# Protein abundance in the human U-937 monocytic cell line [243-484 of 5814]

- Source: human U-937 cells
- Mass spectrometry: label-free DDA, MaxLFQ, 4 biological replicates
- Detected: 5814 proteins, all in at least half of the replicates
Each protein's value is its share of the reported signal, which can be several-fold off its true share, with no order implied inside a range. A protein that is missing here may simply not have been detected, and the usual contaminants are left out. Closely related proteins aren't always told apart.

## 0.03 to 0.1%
- AARS1, Alanine--tRNA ligase, cytoplasmic
- ABCE1, ATP-binding cassette sub-family E member 1
- ACAT1, Acetyl-CoA acetyltransferase, mitochondrial
- ACTC1/ACTA1, Actin, alpha cardiac muscle 1
- ACTR2, Actin-related protein 2
- ACTR3, Actin-related protein 3
- AHCY, Adenosylhomocysteinase
- ALDH18A1, Delta-1-pyrroline-5-carboxylate synthase
- ANPEP, Aminopeptidase N
- APEX1, DNA repair nuclease/redox regulator APEX1
- APMAP, Adipocyte plasma membrane-associated protein
- ARF1, ADP-ribosylation factor 1
- ARHGDIA, Rho GDP-dissociation inhibitor 1
- ARPC1B, Actin-related protein 2/3 complex subunit 1B
- ARPC2, Actin-related protein 2/3 complex subunit 2
- ATAD3A, ATPase family AAA domain-containing protein 3A
- BCAP31, B-cell receptor-associated protein 31
- C1QBP, Complement component 1 Q subcomponent-binding protein, mitochondrial
- CACYBP, Calcyclin-binding protein
- CAND1, Cullin-associated NEDD8-dissociated protein 1
- CAPZA1, F-actin-capping protein subunit alpha-1
- CAPZB, F-actin-capping protein subunit beta
- CCAR2, Cell cycle and apoptosis regulator protein 2
- CDC42, Cell division control protein 42 homolog
- CHD4, Chromodomain-helicase-DNA-binding protein 4
- COLGALT1, Procollagen galactosyltransferase 1
- COPA, Coatomer subunit alpha
- COX4I1, Cytochrome c oxidase subunit 4 isoform 1, mitochondrial
- CS, Citrate synthase, mitochondrial
- CSDE1, Cold shock domain-containing protein E1
- CSTB, Cystatin-B
- CTSG, Cathepsin G
- DDOST, Dolichyl-diphosphooligosaccharide--protein glycosyltransferase 48 kDa subunit
- DDX1, ATP-dependent RNA helicase DDX1
- DDX17, Probable ATP-dependent RNA helicase DDX17
- DHX15, ATP-dependent RNA helicase DHX15
- DNMT1, DNA (cytosine-5)-methyltransferase 1
- DPYSL2, Dihydropyrimidinase-related protein 2
- ECH1, Delta(3,5)-Delta(2,4)-dienoyl-CoA isomerase, mitochondrial
- EFTUD2, 116 kDa U5 small nuclear ribonucleoprotein component
- EIF2S1, Eukaryotic translation initiation factor 2 subunit 1
- EIF2S2, Eukaryotic translation initiation factor 2 subunit 2
- EIF3B, Eukaryotic translation initiation factor 3 subunit B
- EIF3C/EIF3CL, Eukaryotic translation initiation factor 3 subunit C
- EIF3E, Eukaryotic translation initiation factor 3 subunit E
- EIF3I, Eukaryotic translation initiation factor 3 subunit I
- EIF3J, Eukaryotic translation initiation factor 3 subunit J
- EIF3L, Eukaryotic translation initiation factor 3 subunit L
- EIF4B, Eukaryotic translation initiation factor 4B
- EIF4H, Eukaryotic translation initiation factor 4H
- ELAVL1, ELAV-like protein 1
- ESD, S-formylglutathione hydrolase
- ETFA, Electron transfer flavoprotein subunit alpha, mitochondrial
- EZR, Ezrin
- FAH, Fumarylacetoacetase
- FBL, rRNA 2'-O-methyltransferase fibrillarin
- FERMT3, Fermitin family homolog 3
- FH, Fumarate hydratase, mitochondrial
- FKBP4, Peptidyl-prolyl cis-trans isomerase FKBP4
- FMC1/LUC7L2, Protein FMC1 homolog
- FUBP1, Far upstream element-binding protein 1
- FUS, RNA-binding protein FUS
- G3BP1, Ras GTPase-activating protein-binding protein 1
- GARS1, Glycine--tRNA ligase
- GCN1, Stalled ribosome sensor GCN1
- GMPS, GMP synthase [glutamine-hydrolyzing]
- GNAI2, Guanine nucleotide-binding protein G(i) subunit alpha-2
- GNB1, Guanine nucleotide-binding protein G(I)/G(S)/G(T) subunit beta-1
- GSPT1, Eukaryotic peptide chain release factor GTP-binding subunit ERF3A
- GSTO1, Glutathione S-transferase omega-1
- GSTP1, Glutathione S-transferase P
- H1-5, Histone H1.5
- H2AC11/H2AC14/H2AC12/…, Histone H2A type 1
- H2AZ2/H2AZ1, Histone H2A.V
- H2BC21/H2BC11/H2BC3/…, Histone H2B type 2-E
- HADHB, Trifunctional enzyme subunit beta, mitochondrial
- HDGF, Hepatoma-derived growth factor
- HEATR1, HEAT repeat-containing protein 1
- HMGA1, High mobility group protein HMG-I/HMG-Y
- HMGB2, High mobility group protein B2
- HNRNPAB, Heterogeneous nuclear ribonucleoprotein A/B
- HNRNPDL, Heterogeneous nuclear ribonucleoprotein D-like
- HNRNPF, Heterogeneous nuclear ribonucleoprotein F
- HSD17B10, 3-hydroxyacyl-CoA dehydrogenase type-2
- HSPA1A, Heat shock 70 kDa protein 1A
- HSPA4, Heat shock 70 kDa protein 4
- HUWE1, E3 ubiquitin-protein ligase HUWE1
- HYOU1, Hypoxia up-regulated protein 1
- IARS1, Isoleucine--tRNA ligase, cytoplasmic
- IDH2, Isocitrate dehydrogenase [NADP], mitochondrial
- IDH3A, Isocitrate dehydrogenase [NAD] subunit alpha, mitochondrial
- ILF2, Interleukin enhancer-binding factor 2
- IMMT, MICOS complex subunit MIC60
- KARS1, Lysine--tRNA ligase
- KHDRBS1, KH domain-containing, RNA-binding, signal transduction-associated protein 1
- KPNA2, Importin subunit alpha-1
- LAMP1, Lysosome-associated membrane glycoprotein 1
- LAMP2, Lysosome-associated membrane glycoprotein 2
- LAP3, Cytosol aminopeptidase
- LARS1, Leucine--tRNA ligase, cytoplasmic
- LMNA, Prelamin-A/C
- LONP1, Lon protease homolog, mitochondrial
- LRRC59, Leucine-rich repeat-containing protein 59
- MACF1, Microtubule actin crosslinking factor 1
- MACROH2A1, Core histone macro-H2A.1
- MAN2B1, Lysosomal alpha-mannosidase
- MAP4, Microtubule-associated protein
- MAT2A, S-adenosylmethionine synthase isoform type-2
- MIF, Macrophage migration inhibitory factor
- MKI67, Proliferation marker protein Ki-67
- MNDA, Myeloid cell nuclear differentiation antigen
- MYBBP1A, Myb-binding protein 1A
- NAA15, N-alpha-acetyltransferase 15, NatA auxiliary subunit
- NAP1L1, Nucleosome assembly protein 1-like 1
- NARS1, Asparagine--tRNA ligase, cytoplasmic
- NHERF1, Na(+)/H(+) exchange regulatory cofactor NHE-RF1
- NOLC1, Nucleolar and coiled-body phosphoprotein 1
- NOP56, Nucleolar protein 56
- NOP58, Nucleolar protein 58
- NSFL1C, NSFL1 cofactor p47
- NUMA1, Nuclear mitotic apparatus protein 1
- NUP210, Nuclear pore membrane glycoprotein 210
- PCBP2, Poly(rC)-binding protein 2
- PDCD11, Protein RRP5 homolog
- PDIA4, Protein disulfide-isomerase A4
- PFAS, Phosphoribosylformylglycinamidine synthase
- PFKL, ATP-dependent 6-phosphofructokinase, liver type
- PFKP, ATP-dependent 6-phosphofructokinase, platelet type
- PGM1, Phosphoglucomutase-1
- PHB2, Prohibitin-2
- PLEK, Pleckstrin
- PLIN3, Perilipin-3
- PNP, Purine nucleoside phosphorylase
- PPA1, Inorganic pyrophosphatase
- PPP1CA, Serine/threonine-protein phosphatase PP1-alpha catalytic subunit
- PRDX2, Peroxiredoxin-2
- PRDX3, Thioredoxin-dependent peroxide reductase, mitochondrial
- PRDX4, Peroxiredoxin-4
- PRKCSH, Glucosidase 2 subunit beta
- PRPF19, Pre-mRNA-processing factor 19
- PRRC2C, Protein PRRC2C
- PSMA1, Proteasome subunit alpha type-1
- PSMA5, Proteasome subunit alpha type-5
- PSMA7, Proteasome subunit alpha type-7
- PSMC4, 26S proteasome regulatory subunit 6B
- PSMD1, 26S proteasome non-ATPase regulatory subunit 1
- PSMD11, 26S proteasome non-ATPase regulatory subunit 11
- PSMD13, 26S proteasome non-ATPase regulatory subunit 13
- PSMD2, 26S proteasome non-ATPase regulatory subunit 2
- PSME1, Proteasome activator complex subunit 1
- PTGES3, Prostaglandin E synthase 3
- PTPN6, Tyrosine-protein phosphatase non-receptor type 6
- PYGL, Glycogen phosphorylase, liver form
- QARS1, Glutamine--tRNA ligase
- RAB11A, Ras-related protein Rab-11A
- RAB1A, Ras-related protein Rab-1A
- RAB7A, Ras-related protein Rab-7a
- RAC2, Ras-related C3 botulinum toxin substrate 2
- RANBP1, Ran-specific GTPase-activating protein
- RANBP2, E3 SUMO-protein ligase RanBP2
- RANGAP1, Ran GTPase-activating protein 1
- RARS1, Arginine--tRNA ligase, cytoplasmic
- RBMX, RNA-binding motif protein, X chromosome
- RHOA, Transforming protein RhoA
- RPL13, Large ribosomal subunit protein eL13
- RPL13A, Large ribosomal subunit protein uL13
- RPL14, Large ribosomal subunit protein eL14
- RPL18, Large ribosomal subunit protein eL18
- RPL18A, Large ribosomal subunit protein eL20
- RPL19, Large ribosomal subunit protein eL19
- RPL22, Large ribosomal subunit protein eL22
- RPL23, Large ribosomal subunit protein uL14
- RPL23A, Large ribosomal subunit protein uL23
- RPL24, Large ribosomal subunit protein eL24
- RPL26, Large ribosomal subunit protein uL24
- RPL27, Large ribosomal subunit protein eL27
- RPL27A, Large ribosomal subunit protein uL15
- RPL28, Large ribosomal subunit protein eL28
- RPL30, Large ribosomal subunit protein eL30
- RPL31, Large ribosomal subunit protein eL31
- RPL32, Large ribosomal subunit protein eL32
- RPL34, Large ribosomal subunit protein eL34
- RPL9, Large ribosomal subunit protein uL6
- RPN2, Dolichyl-diphosphooligosaccharide--protein glycosyltransferase subunit 2
- RPS11, Small ribosomal subunit protein uS17
- RPS14, Small ribosomal subunit protein uS11
- RPS15, Small ribosomal subunit protein uS19
- RPS15A, Small ribosomal subunit protein uS8
- RPS16, Small ribosomal subunit protein uS9
- RPS17, Small ribosomal subunit protein eS17
- RPS20, Small ribosomal subunit protein uS10
- RPS21, Small ribosomal subunit protein eS21
- RPS23, Small ribosomal subunit protein uS12
- RPS25, Small ribosomal subunit protein eS25
- RPS27, Small ribosomal subunit protein eS27
- RPS28, Small ribosomal subunit protein eS28
- RPS6, Small ribosomal subunit protein eS6
- RUVBL1, RuvB-like 1
- RUVBL2, RuvB-like 2
- S100A4, Protein S100-A4
- SERPINB2, Plasminogen activator inhibitor 2
- SF3A1, Splicing factor 3A subunit 1
- SF3B2, Splicing factor 3B subunit 2
- SF3B3, Splicing factor 3B subunit 3
- SH3BGRL3, SH3 domain-binding glutamic acid-rich-like protein 3
- SHMT2, Serine hydroxymethyltransferase, mitochondrial
- SMC1A, Structural maintenance of chromosomes protein 1A
- SMC3, Structural maintenance of chromosomes protein 3
- SMC4, Structural maintenance of chromosomes protein 4
- SNRPD2, Small nuclear ribonucleoprotein Sm D2
- SPTAN1, Spectrin alpha chain, non-erythrocytic 1
- SPTBN1, Spectrin beta chain, non-erythrocytic 1
- SQOR, Sulfide:quinone oxidoreductase, mitochondrial
- SRM, Spermidine synthase
- SRRT, Serrate RNA effector molecule homolog
- SRSF1, Serine/arginine-rich splicing factor 1
- SRSF3, Serine/arginine-rich splicing factor 3
- SRSF6, Serine/arginine-rich splicing factor 6
- SRSF7, Serine/arginine-rich splicing factor 7
- STRAP, Serine-threonine kinase receptor-associated protein
- SUPT16H, FACT complex subunit SPT16
- TFRC, Transferrin receptor protein 1
- THRAP3, Thyroid hormone receptor-associated protein 3
- TOP1, DNA topoisomerase 1
- TOP2A, DNA topoisomerase 2-alpha
- TOP2B, DNA topoisomerase 2-beta
- TPR, Nucleoprotein TPR
- TSN, Translin
- TUBB4B, Tubulin beta-4B chain
- TWF2, Twinfilin-2
- TXNDC5, Thioredoxin domain-containing protein 5
- U2AF2, Splicing factor U2AF 65 kDa subunit
- UPF1, Regulator of nonsense transcripts 1
- USP14, Ubiquitin carboxyl-terminal hydrolase 14
- VAPA, Vesicle-associated membrane protein-associated protein A
- VDAC1, Non-selective voltage-gated ion channel VDAC1
- VDAC2, Non-selective voltage-gated ion channel VDAC2
- VDAC3, Non-selective voltage-gated ion channel VDAC3
- XPO5, Exportin-5
- YWHAB, 14-3-3 protein beta/alpha
- YWHAQ, 14-3-3 protein theta
- ZYX, Zyxin